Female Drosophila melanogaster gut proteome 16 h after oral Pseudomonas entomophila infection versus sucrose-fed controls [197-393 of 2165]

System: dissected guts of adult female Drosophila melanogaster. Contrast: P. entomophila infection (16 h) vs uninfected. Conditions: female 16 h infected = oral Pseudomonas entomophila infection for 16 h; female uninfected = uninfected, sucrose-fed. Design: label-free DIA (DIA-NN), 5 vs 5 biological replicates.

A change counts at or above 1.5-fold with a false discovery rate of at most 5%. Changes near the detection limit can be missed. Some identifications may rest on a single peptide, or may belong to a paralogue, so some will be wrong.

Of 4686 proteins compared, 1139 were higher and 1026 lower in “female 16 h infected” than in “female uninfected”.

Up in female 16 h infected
gene	description	organism	fold_change	same_direction_in	q
rpsD	Small ribosomal subunit protein uS4	Pseudomonas entomophila	3.9-fold	5/5	0.0008
mRpL28	Large ribosomal subunit protein bL28m	Drosophila melanogaster	3.9-fold	5/5	5e-07
Prp19	Pre-mRNA-processing factor 19	Drosophila melanogaster	3.9-fold	5/5	1e-05
CG1733	LD47544p	Drosophila melanogaster	3.8-fold	5/5	5e-06
Marc	FI02892p	Drosophila melanogaster	3.8-fold	5/5	3e-06
sle	Protein slender lobes	Drosophila melanogaster	3.8-fold	5/5	1e-06
Usp32	Ubiquitin carboxyl-terminal hydrolase 32	Drosophila melanogaster	3.8-fold	5/5	0.0002
mAcon1	Aconitate hydratase, mitochondrial	Drosophila melanogaster	3.8-fold	5/5	2e-06
NdufA3	NADH dehydrogenase [ubiquinone] 1 alpha subcomplex subunit 3	Drosophila melanogaster	3.8-fold	5/5	3e-05
pAbp	Polyadenylate-binding protein	Drosophila melanogaster	3.8-fold	5/5	3e-07
ca	Claret, isoform A	Drosophila melanogaster	3.7-fold	5/5	0.001
Vha55	V-type proton ATPase subunit B	Drosophila melanogaster	3.7-fold	5/5	2e-06
Sply	Sphingosine-1-phosphate lyase	Drosophila melanogaster	3.7-fold	5/5	1e-06
Atg3	Autophagy-related 3	Drosophila melanogaster	3.7-fold	5/5	2e-05
Arp3	Actin-related protein 3	Drosophila melanogaster	3.7-fold	5/5	8e-07
CG13657	IP12282p	Drosophila melanogaster	3.7-fold	5/5	2e-06
l(2)gl	Lethal(2) giant larvae protein	Drosophila melanogaster	3.7-fold	5/5	1e-06
Reps	GH06923p	Drosophila melanogaster	3.6-fold	5/5	0.002
Nlp	Nucleoplasmin-like protein	Drosophila melanogaster	3.6-fold	5/5	0.01
PPO2	Phenoloxidase 2	Drosophila melanogaster	3.6-fold	5/5	8e-06
bic	Transcription factor BTF3	Drosophila melanogaster	3.6-fold	5/5	0.0004
TyrRS	Tyrosine--tRNA ligase	Drosophila melanogaster	3.6-fold	5/5	2e-06
PF1	PHD finger protein 12	Drosophila melanogaster	3.6-fold	5/5	3e-06
UQCR-C1	Mitochondrial-processing peptidase subunit beta	Drosophila melanogaster	3.5-fold	5/5	5e-07
Scsalpha1	Succinate--CoA ligase [ADP/GDP-forming] subunit alpha, mitochondrial	Drosophila melanogaster	3.5-fold	5/5	7e-06
CG11334	Methylthioribose-1-phosphate isomerase	Drosophila melanogaster	3.5-fold	5/5	1e-06
Dmel\CG2065	NADP-retinol dehydrogenase	Drosophila melanogaster	3.5-fold	5/5	3e-05
pyd3	Beta-alanine synthase	Drosophila melanogaster	3.5-fold	5/5	1e-06
gshA	Glutamate--cysteine ligase	Pseudomonas entomophila	3.5-fold	5/5	3e-05
Rpn11	26S proteasome non-ATPase regulatory subunit 14	Drosophila melanogaster	3.5-fold	5/5	1e-05
Ifrd1	Interferon-related developmental regulator 1	Drosophila melanogaster	3.5-fold	5/5	2e-07
mRpS6	Small ribosomal subunit protein bS6m	Drosophila melanogaster	3.5-fold	5/5	0.0009
Glut1	Glucose transporter type 1	Drosophila melanogaster	3.5-fold	5/5	0.01
Dmel\CG6569	RE30121p	Drosophila melanogaster	3.5-fold	5/5	0.008
alpha-Spec	Spectrin alpha chain	Drosophila melanogaster	3.4-fold	5/5	3e-07
hts	Protein hu-li tai shao	Drosophila melanogaster	3.4-fold	5/5	4e-06
Dmel\CG8728	Mitochondrial-processing peptidase subunit alpha	Drosophila melanogaster	3.4-fold	5/5	4e-07
DCP1	Decapping protein 1, isoform A	Drosophila melanogaster	3.4-fold	5/5	2e-05
CG11005	LD44221p	Drosophila melanogaster	3.4-fold	5/5	5e-07
Vti1a	LD27967p	Drosophila melanogaster	3.4-fold	4/4	0.0001
vas/bel	ATP-dependent RNA helicase vasa	Drosophila melanogaster	3.4-fold	5/5	5e-07
Prosalpha5	Proteasome subunit alpha type-5	Drosophila melanogaster	3.4-fold	5/5	3e-06
Bbd	Uncharacterized protein, isoform A	Drosophila melanogaster	3.4-fold	5/5	0.0007
Acat1	Acetyl-CoA acetyltransferase 1, isoform A	Drosophila melanogaster	3.4-fold	5/5	2e-06
ND-42	NADH dehydrogenase [ubiquinone] 1 alpha subcomplex subunit 10, mitochondrial	Drosophila melanogaster	3.3-fold	5/5	6e-07
Dmel\CG31087	Uncharacterized protein, isoform A	Drosophila melanogaster	3.3-fold	5/5	1e-05
Iml1	GATOR complex protein Iml1	Drosophila melanogaster	3.3-fold	5/5	0.0007
BG:DS01759.2	Uncharacterized protein, isoform A	Drosophila melanogaster	3.3-fold	5/5	1e-05
Dmel\CG2260	LD41718p	Drosophila melanogaster	3.3-fold	5/5	0.0002
MetRS	Methionine--tRNA ligase, cytoplasmic	Drosophila melanogaster	3.3-fold	5/5	1e-06
Mccc1	GM14617p	Drosophila melanogaster	3.3-fold	5/5	2e-06
eIF3i	Eukaryotic translation initiation factor 3 subunit I	Drosophila melanogaster	3.3-fold	5/5	2e-06
Cht4	Chitinase 4	Drosophila melanogaster	3.3-fold	5/5	0.0001
betaTub60D/betaTub85D/betaTub56D	Tubulin beta-3 chain	Drosophila melanogaster	3.2-fold	5/5	1e-06
Idgf4	Chitinase-like protein Idgf4	Drosophila melanogaster	3.2-fold	5/5	2e-05
CG3884-RB	IP19903p	Drosophila melanogaster	3.2-fold	5/5	4e-06
Dmel\CG9331	Glyoxylate reductase/hydroxypyruvate reductase	Drosophila melanogaster	3.2-fold	5/5	1e-05
pzg	LD15904p	Drosophila melanogaster	3.2-fold	5/5	3e-05
eEF1beta	Probable elongation factor 1-beta	Drosophila melanogaster	3.2-fold	5/5	2e-05
Gmppa	Mannose-1-phosphate guanylyltransferase regulatory subunit alpha	Drosophila melanogaster	3.1-fold	5/5	4e-06

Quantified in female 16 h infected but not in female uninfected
gene	protein	matched_species	replicates_detected
fadB	Fatty acid oxidation complex subunit alpha	Pseudomonas entomophila	5/5
katG	Catalase-peroxidase	Pseudomonas entomophila	5/5
pgk	Phosphoglycerate kinase	Pseudomonas entomophila	5/5
Prx2540-2	Peroxiredoxin 2540-2	Drosophila melanogaster	5/5
eno	Enolase	Pseudomonas entomophila	5/5
adk	Adenylate kinase	Pseudomonas entomophila	5/5
purA	Adenylosuccinate synthetase	Pseudomonas entomophila	5/5
rpmA	Large ribosomal subunit protein bL27	Pseudomonas entomophila	5/5
rpsJ	Small ribosomal subunit protein uS10	Pseudomonas entomophila	5/5
der	GTPase Der	Pseudomonas entomophila	5/5
PSEEN3893	Putative pterin-4-alpha-carbinolamine dehydratase	Pseudomonas entomophila	5/5
rpmD	Large ribosomal subunit protein uL30	Pseudomonas entomophila	5/5
Catsup	Protein catecholamines up	Drosophila melanogaster	5/5
rplX	Large ribosomal subunit protein uL24	Pseudomonas entomophila	5/5
pyrH	Uridylate kinase	Pseudomonas entomophila	5/5
thrS	Threonine--tRNA ligase	Pseudomonas entomophila	5/5
proS	Proline--tRNA ligase	Pseudomonas entomophila	5/5
aspS	Aspartate--tRNA(Asp/Asn) ligase	Pseudomonas entomophila	5/5
glmM	Phosphoglucosamine mutase	Pseudomonas entomophila	5/5
ppnP	Pyrimidine/purine nucleoside phosphorylase	Pseudomonas entomophila	5/5
rpsH	Small ribosomal subunit protein uS8	Pseudomonas entomophila	5/5
pckA	Phosphoenolpyruvate carboxykinase (ATP)	Pseudomonas entomophila	5/5
hmgA	Homogentisate 1,2-dioxygenase	Pseudomonas entomophila	5/5
rdgC	Recombination-associated protein RdgC	Pseudomonas entomophila	5/5
rpmF	Large ribosomal subunit protein bL32	Pseudomonas entomophila	5/5
ilvD	Dihydroxy-acid dehydratase	Pseudomonas entomophila	5/5
hslU	ATP-dependent protease ATPase subunit HslU	Pseudomonas entomophila	5/5
rplI	Large ribosomal subunit protein bL9	Pseudomonas entomophila	5/5
lptD	LPS-assembly protein LptD	Pseudomonas entomophila	5/5
gatA	Glutamyl-tRNA(Gln) amidotransferase subunit A	Pseudomonas entomophila	5/5
infC	Translation initiation factor IF-3	Pseudomonas entomophila	5/5
RabX2	CG2885	Drosophila melanogaster	4/5
Vrp1	Verprolin 1, isoform G	Drosophila melanogaster	5/5
leuS	Leucine--tRNA ligase	Pseudomonas entomophila	5/5
hisG	ATP phosphoribosyltransferase	Pseudomonas entomophila	5/5
pyrC	Dihydroorotase	Pseudomonas entomophila	5/5
secA	Protein translocase subunit SecA	Pseudomonas entomophila	5/5
nuoA	NADH-quinone oxidoreductase subunit A	Pseudomonas entomophila	4/5
sthA	Soluble pyridine nucleotide transhydrogenase	Pseudomonas entomophila	5/5
PSEEN1744	Putative 4-hydroxy-4-methyl-2-oxoglutarate aldolase	Pseudomonas entomophila	5/5
frr	Ribosome-recycling factor	Pseudomonas entomophila	5/5
groES	Co-chaperonin GroES	Pseudomonas entomophila	5/5
PSEEN0423	UPF0229 protein PSEEN0423	Pseudomonas entomophila	5/5
purC	Phosphoribosylaminoimidazole-succinocarboxamide synthase	Pseudomonas entomophila	5/5
pgi	Glucose-6-phosphate isomerase	Pseudomonas entomophila	5/5
zipA	Cell division protein ZipA	Pseudomonas entomophila	5/5
hslV	ATP-dependent protease subunit HslV	Pseudomonas entomophila	5/5
hisZ	ATP phosphoribosyltransferase regulatory subunit	Pseudomonas entomophila	5/5
murC	UDP-N-acetylmuramate--L-alanine ligase	Pseudomonas entomophila	5/5
argS	Arginine--tRNA ligase	Pseudomonas entomophila	5/5
FASN2	Fatty acid synthase 2, isoform B	Drosophila melanogaster	5/5
fu	Serine/threonine-protein kinase fused	Drosophila melanogaster	5/5
Dmel\CG14903	Aminoacyl-tRNA hydrolase	Drosophila melanogaster	4/5
opgG	Glucans biosynthesis protein G	Pseudomonas entomophila	5/5
ddl	D-alanine--D-alanine ligase	Pseudomonas entomophila	5/5
psd	Phosphatidylserine decarboxylase proenzyme	Pseudomonas entomophila	5/5
secB	Protein-export protein SecB	Pseudomonas entomophila	5/5
hfq	RNA-binding protein Hfq	Pseudomonas entomophila	5/5
nadK	NAD kinase	Pseudomonas entomophila	5/5
rpmH	Large ribosomal subunit protein bL34	Pseudomonas entomophila	5/5
obg	GTPase Obg	Pseudomonas entomophila	5/5

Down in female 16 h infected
symbol	description	fold_change	same_direction_in	q
CG32750	Vanin-like protein 3	7.6-fold	4/4	4e-06
Amy-p/Amy-d	Alpha-amylase A	7.5-fold	5/5	6e-06
CG1961	apyrase	7.4-fold	5/5	2e-06
ACAT	O-acyltransferase	7.3-fold	5/5	5e-06
Dmel\CG8952	Peptidase S1 domain-containing protein	7.2-fold	4/4	6e-05
Dmel\CG16749	RE08710p	7.2-fold	5/5	1e-06
CG5839	Aminopeptidase	7.2-fold	5/5	4e-07
CT22687	FI17111p1	7.1-fold	5/5	5e-07
Mal-A8	Alpha-glucosidase	7.1-fold	5/5	4e-06
vkg	Viking, isoform A	7.1-fold	5/5	7e-06
Jon99Cii/Jon99Ciii	Serine protease 1	7-fold	5/5	7e-07
Dmel\CG14820	Zinc carboxypeptidase A 1	7-fold	5/5	7e-07
Dmel\CG33127	IP10114p	7-fold	5/5	3e-07
Mal-A2	Maltase A2	7-fold	5/5	3e-06
Fer2LCH	Ferritin	6.9-fold	5/5	3e-06
Dmel\CG18179	RE53819p	6.9-fold	3/3	8e-06
Dmel\CG10116	Lipase domain-containing protein	6.8-fold	5/5	8e-06
Dmel\CG15170	Uncharacterized protein, isoform A	6.7-fold	4/4	5e-06
Dmel\CG9673	trypsin	6.6-fold	5/5	1e-06
Dmel\CG7025	Peptidase_M14 domain-containing protein	6.5-fold	5/5	4e-07
Dmel\CG32483	Retinoid-inducible serine carboxypeptidase	6.5-fold	2/2	0.0005
Dmel\CG15255	Metalloendopeptidase	6.5-fold	5/5	1e-06
Dmel\CG4377	GH06474p	6.5-fold	5/5	2e-06
CG5902	Uncharacterized protein CG5902	6.4-fold	5/5	2e-05
Nep1	Neprilysin-1	6.4-fold	3/3	3e-06
BcDNA:RE57454	GEO12560p1	6.3-fold	5/5	8e-07
mt:ATPase6	ATP synthase subunit a	6.3-fold	3/3	0.003
Dmel\CG7231	Uncharacterized protein, isoform E	6.3-fold	5/5	3e-05
CG30049-PA	Peptidase_M28 domain-containing protein	6.2-fold	3/3	6e-05
EG:103E12.3	Glycosyltransferase family 92 protein	6.2-fold	2/2	0.001
etaTry	Trypsin eta	6.1-fold	5/5	1e-05
iotaTry	Trypsin iota	6-fold	5/5	7e-07
CG30041;CG30043	FXNA-like protease	5.9-fold	5/5	2e-06
ome	Venom dipeptidyl peptidase 4	5.9-fold	5/5	9e-07
Polr3C	DNA-directed RNA polymerase III subunit RPC3	5.9-fold	2/2	0.002
AC	GH08173p	5.7-fold	3/3	3e-05
Sap-r	BcDNA.GH08312	5.7-fold	5/5	9e-07
Amyrel/Amy-p/Amy-d	Alpha-amylase-related protein	5.7-fold	5/5	6e-05
Jon99Ci	Serine protease 3	5.7-fold	2/2	0.0002
Sras	CAAX prenyl protease 2	5.6-fold	3/3	0.002
Ptp52F	Protein-tyrosine-phosphatase	5.5-fold	5/5	7e-06
MtnA	Metallothionein-1	5.5-fold	5/5	1e-06
trol	Terribly reduced optic lobes, isoform AT	5.5-fold	5/5	1e-06
Dmel\CG5399	GH25158p	5.5-fold	5/5	1e-06
Mal-A6	Alpha-glucosidase	5.5-fold	5/5	2e-05
Dmel\CG8773	Aminopeptidase	5.5-fold	5/5	1e-06
Dmel\CG15533	Sphingomyelin phosphodiesterase	5.4-fold	5/5	4e-06
veil	5'-nucleotidase	5.4-fold	5/5	1e-06
Diedel3	Diedel 3, isoform A	5.4-fold	5/5	1e-05
slif	LD37241p	5.4-fold	5/5	3e-07
Dmel\CG31689	Uncharacterized protein, isoform H	5.3-fold	5/5	2e-06
LManI	Alpha-mannosidase	5.3-fold	5/5	4e-07
Dmel\CG13315	GEO09635p1	5.3-fold	5/5	5e-07
Alp5	Alkaline phosphatase	5.3-fold	5/5	4e-05
Gal	Beta-galactosidase	5.2-fold	5/5	6e-06
vnd	Homeobox protein vnd	5.1-fold	4/4	3e-06
Ptp69D	Tyrosine-protein phosphatase 69D	5.1-fold	5/5	3e-06
Ugt35E1	UDP-glucuronosyltransferase	5-fold	5/5	0.0001
Ctns	Cystinosin	5-fold	5/5	9e-05
Treh	Trehalase	5-fold	5/5	9e-07
Dmel\CG1637	Purple acid phosphatase	4.9-fold	5/5	2e-06

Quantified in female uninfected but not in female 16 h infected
symbol	protein_name	replicates_detected
BG:BACR44L22.3	Metalloendopeptidase	4/5
MtnD	Metallothionein-4	5/5
SLC5A11	GH19970p	5/5
Dmel\CG7912	LP13633p	5/5
anon-WO0118547.80	FI21342p1	5/5
Mnt	Mnt, isoform I	5/5
Zif	LD25151p	5/5
IscU	Iron-sulfur cluster assembly enzyme IscU	4/5
Dmel\CG6041	LP11750p	5/5
mthl10	Probable G-protein coupled receptor Mth-like 10	5/5
Dmel\CG42329	NRF domain-containing protein	5/5
Chs2	Chitin synthase	5/5
Sugb	Sugar baby, isoform C	5/5
RN-tre	Related to the N terminus of tre oncogene, isoform A	5/5
Snapin	SNAPIN protein homolog	5/5